== Col20a1 – Collagen alpha-1(XX) chain in Mus musculus ==

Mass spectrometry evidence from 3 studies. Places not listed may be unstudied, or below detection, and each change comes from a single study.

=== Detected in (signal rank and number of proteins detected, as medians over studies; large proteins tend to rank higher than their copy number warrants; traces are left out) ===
  testis	rank 5300 of 8400 (1 study)

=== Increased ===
  zygotene vs leptotene spermatocytes [sorted male germ cells from mouse testis]: quantified only in Zygotene (n=3)
  4 weeks vs 1 week of age [spleen of C57BL/6J mice]: 2.1x (n=10)